Saccharomyces cerevisiae TED1 (Protein TED1)

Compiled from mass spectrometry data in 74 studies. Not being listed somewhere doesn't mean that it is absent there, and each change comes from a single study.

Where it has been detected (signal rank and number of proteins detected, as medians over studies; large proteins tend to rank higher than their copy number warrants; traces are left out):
cultured cells; no. 1500 of 3400 (61 studies, middle half 1100 to 1700)
colonies; no. 1500 of 2500 (1 study)

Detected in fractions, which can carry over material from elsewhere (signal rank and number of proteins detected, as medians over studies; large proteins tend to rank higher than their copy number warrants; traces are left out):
cultured cells, ER membranes, Elo3 immunoisolation; no. 60 of 2100 (1 study)
cultured cells, ER membranes, Rtn1 immunoisolation; no. 170 of 1600 (1 study)
cultured cells, vacuolar membrane; no. 220 of 2600 (1 study)
cultured cells, 6,000 g pellet; no. 650 of 4000 (1 study)
cultured cells, vacuoles; no. 540 of 2100 (1 study)
cultured cells, nucleus; no. 700 of 3400 (1 study)
cultured cells, carbonate-washed membranes; no. 640 of 2900 (1 study)
cultured cells, mitochondria; no. 750 of 2900 (4 studies, 620 to 810)
cultured cells, 3,000 g pellet; no. 870 of 3900 (1 study)
cultured cells, 1,000 g pellet; no. 930 of 3900 (1 study)
cultured cells, 12,000 g pellet; no. 990 of 3600 (1 study)
cultured cells, insoluble fraction; no. 940 of 3200 (2 studies, 900 to 980)

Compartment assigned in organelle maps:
endoplasmic reticulum; yeast cells

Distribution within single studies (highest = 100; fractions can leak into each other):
fractions of cultured cells: ER membranes, Rtn1 immunoisolation 100, carbonate-washed membranes 17, crude membranes 7, whole 3
fractions of cultured cells: 6,000 g pellet 100, 3,000 g pellet 81, 1,000 g pellet 68, 12,000 g pellet 41, down to 24,000 g pellet 9

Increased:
tunicamycin (4 h) vs untreated — wild-type Saccharomyces cerevisiae cells grown in SCD medium — 1.7× (n=4)
nitrogen limitation (C/N 50) vs carbon limitation — Saccharomyces cerevisiae chemostat cultures at dilution rate 0.2 per hour — 1.5× (n=2)
oleate vs glucose as carbon source — whole cells of Saccharomyces cerevisiae strain BY4741 — 1.5× (n=4)

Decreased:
desiccated and rehydrated soluble fraction vs total lysate — clarified lysate of Saccharomyces cerevisiae BY4742 cells from log-phase culture — 6.1× (n=3)

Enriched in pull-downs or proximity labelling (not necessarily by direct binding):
His-Hsc82 pull-down vs untagged strain pull-down — cobalt-affinity pull-downs from UV-irradiated Saccharomyces cerevisiae W303 cells — quantified only in His-Hsc82 WT (n=3)
ALFA-tagged Lcb1 pull-down vs untagged control pull-down — anti-ALFA pull-downs from Saccharomyces cerevisiae cells — 6.3× (n=3)
ALFA-tagged Lcb1 lacking transmembrane helix 1 pull-down vs untagged control pull-down — anti-ALFA pull-downs from Saccharomyces cerevisiae cells — 4× (n=3)
microcystin-LR beads (rapamycin-treated cells) vs empty beads — pull-downs from Saccharomyces cerevisiae cell lysates — 7.8× (n=3)
microcystin-LR beads (exponentially growing cells) vs empty beads — pull-downs from Saccharomyces cerevisiae cell lysates — 11× (n=3)

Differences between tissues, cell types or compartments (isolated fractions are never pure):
Elo3-isolated ER membranes vs whole cell lysate — Saccharomyces cerevisiae cells expressing Elo3 bait grown in SCD complete medium — 36× higher (n=3)
Rtn1-isolated ER membranes vs whole cell lysate — Saccharomyces cerevisiae cells expressing Rtn1 bait grown in SCD complete medium — 30× higher (n=3)